Title: Glycoproteins captured from mouse blood serum, with and without systemic Candida albicans infection [1-200 of 600]

Serum was collected by cardiac puncture from C57BL/6NRj mice and from littermates carrying the CEABAC10 transgene, which expresses the human CEACAM3, CEACAM5, CEACAM6 and CEACAM7 receptors. Mice received saline and were sampled 24 hours later, or received an intravenous dose of the yeast Candida albicans and were sampled 24 or 72 hours later; this page pools all of these groups. Glycoproteins were captured by oxidising their sugars and coupling them to hydrazide beads, then released as tryptic peptides and as N-glycopeptides freed with PNGase F. This approach favours glycosylated proteins, so the ranking differs from that of whole serum.

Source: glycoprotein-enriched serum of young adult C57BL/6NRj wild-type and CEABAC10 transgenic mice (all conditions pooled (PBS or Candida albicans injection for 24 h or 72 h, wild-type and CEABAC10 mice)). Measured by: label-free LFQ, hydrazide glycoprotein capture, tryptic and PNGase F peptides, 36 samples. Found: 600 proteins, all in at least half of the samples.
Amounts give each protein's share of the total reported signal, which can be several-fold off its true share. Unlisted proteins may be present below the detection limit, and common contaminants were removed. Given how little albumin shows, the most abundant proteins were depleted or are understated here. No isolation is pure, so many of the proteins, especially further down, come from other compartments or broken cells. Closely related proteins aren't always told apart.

rank	symbol	accession	name	share (%)	found_in
1	Pzp	Q61838	Pregnancy zone protein	12	36/36
2	Serpina3k	P07759	Serine protease inhibitor A3K	8.1	36/36
3	Serpina1b	P22599	Alpha-1-antitrypsin 1-2	6.4	36/36
4	Itih4	A6X935	Inter alpha-trypsin inhibitor, heavy chain 4	6	36/36
5	Kng1	O08677	Kininogen-1	5	36/36
6	Ahsg	P29699	Alpha-2-HS-glycoprotein	4.7	36/36
7	Cfh	P06909	Complement factor H	3.9	36/36
8	Hp	Q61646	Haptoglobin	3.7	36/36
9	Tf	Q921I1	Serotransferrin	3.5	36/36
10	Ces1c	P23953	Carboxylesterase 1C	3.1	36/36
11	Mug1	P28665	Murinoglobulin-1	2.7	36/36
12	Orm1	Q60590	Alpha-1-acid glycoprotein 1	2.7	36/36
13	Fetub	Q9QXC1	Fetuin-B	2.7	36/36
14	Apoh	Q01339	Beta-2-glycoprotein 1	2.4	36/36
15	Hpx	Q91X72	Hemopexin	2.3	36/36
16	Serpina6	Q06770	Corticosteroid-binding globulin	1.7	36/36
17	Orm2	P07361	Alpha-1-acid glycoprotein 2	1.5	36/36
18	H2-Q10	P01898	H-2 class I histocompatibility antigen, Q10 alpha chain	1.4	36/36
19	Serpina3m	Q03734	Serine protease inhibitor A3M	1.2	36/36
20	Clu	Q06890	Clusterin	1.1	36/36
21	Alb	P07724	Albumin	1.1	36/36
22	Cp	Q61147	Ceruloplasmin	0.97	36/36
23	Fn1	P11276	Fibronectin	0.91	36/36
24	Inhca	Q9DBD0	Inhibitor of carbonic anhydrase	0.75	36/36
25	Serpina1c	Q00896	Alpha-1-antitrypsin 1-3	0.65	36/36
26	Cfi	Q61129	Complement factor I	0.65	36/36
27	Serpina1e	Q00898	Alpha-1-antitrypsin 1-5	0.63	36/36
28	Cpn2	Q9DBB9	Carboxypeptidase N subunit 2	0.6	36/36
29	Lifr	P42703	Leukemia inhibitory factor receptor	0.6	36/36
30	Serpina1d	Q00897	Alpha-1-antitrypsin 1-4	0.59	36/36
31	Ttr	P07309	Transthyretin	0.54	36/36
32	A1bg	Q19LI2	Alpha-1B-glycoprotein	0.53	32/36
33	Gpld1	O70362	Phosphatidylinositol-glycan-specific phospholipase D	0.51	36/36
34	Cfd	P03953	Complement factor D	0.48	36/36
35	Serpinc1	P32261	Antithrombin-III	0.47	36/36
36	C3	P01027	Complement C3	0.46	36/36
37	Lum	P51885	Lumican	0.44	36/36
38	Egfr	Q01279	Epidermal growth factor receptor	0.43	36/36
39	Serping1	P97290	Plasma protease C1 inhibitor	0.43	36/36
40	Apcs	P12246	Serum amyloid P-component	0.36	36/36
41	Klkb1	P26262	Plasma kallikrein	0.35	36/36
42	C5	P06684	Complement C5	0.33	36/36
43	C8a	Q8K182	Complement component C8 alpha chain	0.33	36/36
44	Ighm	P01872	Immunoglobulin heavy constant mu	0.28	36/36
45	Serpina10	Q8R121	Protein Z-dependent protease inhibitor	0.28	36/36
46	Ambp	Q07456	Protein AMBP	0.25	36/36
47	Mug2	P28666	Murinoglobulin-2	0.23	36/36
48	F12	Q80YC5	Coagulation factor XII	0.21	36/36
49	Lcat	P16301	Phosphatidylcholine-sterol acyltransferase	0.21	36/36
50	Afm	O89020	Afamin	0.2	36/36
51	Apob	E9Q414	Apolipoprotein B-100	0.2	36/36
52	Hrg	Q9ESB3	Histidine-rich glycoprotein	0.19	36/36
53	Cd5l	Q9QWK4	CD5 antigen-like	0.18	36/36
54	P01878	P01878	Ig alpha chain C region	0.17	36/36
55	C4bpa	P08607	C4b-binding protein	0.17	36/36
56	Hgfac	Q9R098	Hepatocyte growth factor activator serine protease	0.17	36/36
57	Serpina1a	P07758	Alpha-1-antitrypsin 1-1	0.17	36/36
58	Cpb2	Q9JHH6	Carboxypeptidase B2	0.17	36/36
59	C8g	Q8VCG4	Complement component C8 gamma chain	0.16	36/36
60	Thbs1	P35441	Thrombospondin-1	0.15	36/36
61	F2	P19221	Prothrombin	0.15	36/36
62	Serpina3n	Q91WP6	Serine protease inhibitor A3N	0.14	36/36
63	Cfb	P04186	Complement factor B	0.13	36/36
64	Itih3	Q61704	Inter-alpha-trypsin inhibitor heavy chain H3	0.13	36/36
65	C9	P06683	Complement component C9	0.12	36/36
66	Jchain	P01592	Immunoglobulin J chain	0.12	36/36
67	Cpn1	Q9JJN5	Carboxypeptidase N catalytic chain	0.12	36/36
68	Selenop	P70274	Selenoprotein P	0.12	36/36
69	Serpinf2	Q61247	Alpha-2-antiplasmin	0.12	36/36
70	Itih2	Q61703	Inter-alpha-trypsin inhibitor heavy chain H2	0.11	36/36
71	P01864	P01864	Ig gamma-2A chain C region secreted form	0.11	36/36
72	Ighg1	P01868	Ig gamma-1 chain C region secreted form	0.1	36/36
73	Pon1	P52430	Serum paraoxonase/arylesterase 1	0.078	36/36
74	Ighg2b	P01867	Immunoglobulin heavy constant gamma 2B	0.077	36/36
75	Pltp	P55065	Phospholipid transfer protein	0.076	36/36
76	Azgp1	Q64726	Zinc-alpha-2-glycoprotein	0.074	36/36
77	Pglyrp2	Q8VCS0	N-acetylmuramoyl-L-alanine amidase	0.073	36/36
78	Masp2	Q91WP0	Mannan-binding lectin serine protease 2	0.073	36/36
79	Masp1	P98064	Mannan-binding lectin serine protease 1	0.07	36/36
80	Gp5	O08742	Platelet glycoprotein V	0.069	36/36
81	Il1rap	Q61730	Interleukin-1 receptor accessory protein	0.064	36/36
82	Hba	P01942	Hemoglobin subunit alpha	0.063	36/36
83	Btd	Q8CIF4	Biotinidase	0.062	36/36
84	Igfals	P70389	Insulin-like growth factor-binding protein complex acid labile subunit	0.061	36/36
85	Vtn	P29788	Vitronectin	0.06	36/36
86	F5	O88783	Coagulation factor V	0.052	36/36
87	Cfp	P11680	Properdin	0.05	36/36
88	C4b	P01029	Complement C4-B	0.044	36/36
89	Plg	P20918	Plasminogen	0.042	36/36
90	Itih1	Q61702	Inter-alpha-trypsin inhibitor heavy chain H1	0.04	36/36
91	Agt	P11859	Angiotensinogen	0.04	36/36
92	Lbp	Q61805	Lipopolysaccharide-binding protein	0.039	36/36
93	Gc	P21614	Vitamin D-binding protein	0.039	36/36
94	Serpina7	P61939	Thyroxine-binding globulin	0.034	36/36
95	Csf1r	P09581	Macrophage colony-stimulating factor 1 receptor	0.033	36/36
96	Apoe	P08226	Apolipoprotein E	0.031	36/36
97	Qsox1	Q8BND5	Sulfhydryl oxidase 1	0.03	36/36
98	C1s1	Q8CG14	Complement C1s-1 subcomponent	0.028	36/36
99	Sparcl1	P70663	SPARC-like protein 1	0.025	34/36
100	Flt4	P35917	Vascular endothelial growth factor receptor 3	0.025	36/36
101	Lamp1	P11438	Lysosome-associated membrane glycoprotein 1	0.023	36/36
102	Cpq	Q9WVJ3	Carboxypeptidase Q	0.022	36/36
103	F7	P70375	Coagulation factor VII	0.022	36/36
104	Gsn	P13020	Gelsolin	0.021	36/36
105	Ifnar2	O35664	Interferon alpha/beta receptor 2	0.02	36/36
106	F13b	Q07968	Coagulation factor XIII B chain	0.019	36/36
107	Vwf	Q8CIZ8	von Willebrand factor	0.018	36/36
108	C2	P21180	Complement C2	0.017	36/36
109	P03987	P03987	Ig gamma-3 chain C region	0.017	36/36
110	Apod	P51910	Apolipoprotein D	0.017	36/36
111	Psap	Q61207	Prosaposin	0.017	36/36
112	Ctsa	P16675	Lysosomal protective protein	0.016	36/36
113	Apoa1	Q00623	Apolipoprotein A-I	0.016	36/36
114	Ecm1	Q61508	Extracellular matrix protein 1	0.016	36/36
115	Mfap4	Q9D1H9	Microfibril-associated glycoprotein 4	0.016	36/36
116	Man2b1	O09159	Lysosomal alpha-mannosidase	0.016	36/36
117	Icam1	P13597	Intercellular adhesion molecule 1	0.015	36/36
118	Adgrf5	G5E8Q8	Adhesion G protein-coupled receptor F5	0.015	36/36
119	C8b	Q8BH35	Complement component C8 beta chain	0.015	36/36
120	Actb/Actg1	P60710	Actin, cytoplasmic 1	0.014	36/36
121	Ces2e	Q8BK48	Pyrethroid hydrolase Ces2e	0.013	36/36
122	Mertk	Q60805	Tyrosine-protein kinase Mer	0.013	36/36
123	Ace	P09470	Angiotensin-converting enzyme	0.013	36/36
124	Atf6	F6VAN0	Cyclic AMP-dependent transcription factor ATF-6 alpha	0.012	34/36
125	Ces1	Q8VCC2	Liver carboxylesterase 1	0.012	36/36
126	Saa1	P05366	Serum amyloid A-1 protein	0.012	26/36
127	Sell	P18337	L-selectin	0.012	36/36
128	Serpind1	P49182	Heparin cofactor 2	0.012	36/36
129	Adgre5	Q9Z0M6	Adhesion G protein-coupled receptor E5	0.012	36/36
130	Cdh5	P55284	Cadherin-5	0.011	36/36
131	Tgfb1	P04202	Transforming growth factor beta-1 proprotein	0.011	35/36
132	Postn	Q62009	Periostin	0.011	36/36
133	Sod3	O09164	Extracellular superoxide dismutase [Cu-Zn]	0.01	36/36
134	Fap	P97321	Prolyl endopeptidase FAP	0.01	36/36
135	F10	O88947	Coagulation factor X	0.0099	36/36
136	Lamp2	P17047	Lysosome-associated membrane glycoprotein 2	0.0095	36/36
137	Lrp1	Q91ZX7	Prolow-density lipoprotein receptor-related protein 1	0.0093	36/36
138	Pecam1	Q08481	Platelet endothelial cell adhesion molecule	0.0093	36/36
139	Mup3	P04939	Major urinary protein 3	0.009	36/36
140	C1qa	P98086	Complement C1q subcomponent subunit A	0.0086	36/36
141	Bche	Q03311	Cholinesterase	0.0085	36/36
142	Igkc	P01837	Immunoglobulin kappa constant	0.0085	36/36
143	Msln	Q61468	Mesothelin	0.0084	36/36
144	Ctsb	P10605	Cathepsin B	0.0082	36/36
145	Proz	Q9CQW3	Vitamin K-dependent protein Z	0.0081	36/36
146	Gapdh	P16858	Glyceraldehyde-3-phosphate dehydrogenase	0.0081	36/36
147	Dcn	P28654	Decorin	0.008	36/36
148	Il1r2	P27931	Interleukin-1 receptor type 2	0.008	36/36
149	P18528	P18528	Ig heavy chain V region 6.96	0.0078	36/36
150	Mbl2	P41317	Mannose-binding protein C	0.0077	36/36
151	Bsg	P18572	Basigin	0.0076	36/36
152	Apoc4	Q61268	Apolipoprotein C-IV	0.0076	36/36
153	Col1a1	P11087	Collagen alpha-1(I) chain	0.0075	36/36
154	Ces2a	Q8QZR3	Pyrethroid hydrolase Ces2a	0.0074	34/36
155	Ctsl	P06797	Procathepsin L	0.0069	34/36
156	P10404	P10404	MLV-related proviral Env polyprotein	0.0068	36/36
157	Lpl	P11152	Lipoprotein lipase	0.0068	36/36
158	Vcam1	P29533	Vascular cell adhesion protein 1	0.0067	36/36
159	C1qb	P14106	Complement C1q subcomponent subunit B	0.0066	36/36
160	Mmrn1	B2RPV6	Multimerin-1	0.0065	36/36
161	C1ra/C1rb	Q8CG16	Complement C1r-A subcomponent	0.0065	36/36
162	Ca2	P00920	Carbonic anhydrase 2	0.0064	35/36
163	Apoa4	P06728	Apolipoprotein A-IV	0.0064	36/36
164	P06330	P06330	Ig heavy chain V region AC38 205.12	0.0062	36/36
165	Ptgds	O09114	Prostaglandin-H2 D-isomerase	0.0062	36/36
166	Umod	Q91X17	Uromodulin	0.0057	36/36
167	Serpina3c	P29621	Serine protease inhibitor A3C	0.0056	36/36
168	Plxdc2	Q9DC11	Plexin domain-containing protein 2	0.0054	35/36
169	Ltf	P08071	Lactotransferrin	0.0054	36/36
170	Ltbp1	Q8CG19	Latent-transforming growth factor beta-binding protein 1	0.0053	33/36
171	Ctbs	Q8R242	Di-N-acetylchitobiase	0.0053	36/36
172	Itga2b	Q9QUM0	Integrin alpha-IIb	0.0052	36/36
173	Lcn2	P11672	Neutrophil gelatinase-associated lipocalin	0.0051	33/36
174	Slc3a2	P10852	Amino acid transporter heavy chain SLC3A2	0.0051	36/36
175	L1cam	P11627	Neural cell adhesion molecule L1	0.0051	36/36
176	Antxr2	Q6DFX2	Anthrax toxin receptor 2	0.005	36/36
177	H6pd	Q8CFX1	GDH/6PGL endoplasmic bifunctional protein	0.005	36/36
178	F11	Q91Y47	Coagulation factor XI	0.005	36/36
179	Alox15	P39654	Polyunsaturated fatty acid lipoxygenase ALOX15	0.0049	30/36
180	Cd44	P15379	CD44 antigen	0.0049	36/36
181	Pigr	O70570	Polymeric immunoglobulin receptor	0.0048	35/36
182	Serpinf1	P97298	Pigment epithelium-derived factor	0.0046	36/36
183	A2m	Q6GQT1	Alpha-2-macroglobulin-P	0.0046	36/36
184	Mbl1	P39039	Mannose-binding protein A	0.0044	36/36
185	Osmr	O70458	Oncostatin-M-specific receptor subunit beta	0.0044	33/36
186	Angpt1	O08538	Angiopoietin-1	0.0043	30/36
187	Selp	Q01102	P-selectin	0.0043	35/36
188	Treml1	Q8K558	Trem-like transcript 1 protein	0.0042	36/36
189	Ces3a	Q63880	Carboxylesterase 3A	0.0041	36/36
190	Icoslg	Q9JHJ8	ICOS ligand	0.0041	31/36
191	Tnc	Q80YX1	Tenascin	0.004	36/36
192	Ctso	Q8BM88	Cathepsin O	0.0039	36/36
193	Ighv1-62-3	P01754	Ig heavy chain V region 1-62-3	0.0039	36/36
194	Mst1	P26928	Hepatocyte growth factor-like protein	0.0039	36/36
195	Adipoq	Q60994	Adiponectin	0.0038	36/36
196	Hsp90b1	P08113	Endoplasmin	0.0038	35/36
197	Pi16	Q9ET66	Peptidase inhibitor 16	0.0037	36/36
198	Klk1	P15947	Kallikrein-1	0.0037	32/36
199	Ptprg	Q05909	Receptor-type tyrosine-protein phosphatase gamma	0.0037	36/36
200	Cd47	Q61735	Leukocyte surface antigen CD47	0.0037	36/36

The top ranks are held by liver-secreted plasma glycoproteins: protease inhibitors such as pregnancy zone protein, murinoglobulins and several serpins, together with acute-phase proteins like haptoglobin and alpha-1-acid glycoproteins, and complement regulators such as factor H and factor I. Albumin, which carries no N-glycans, ranks far lower than it would in unfractionated serum, consistent with the enrichment. Because infected animals are included, levels of acute-phase proteins in the pooled ranking partly reflect the inflammatory response.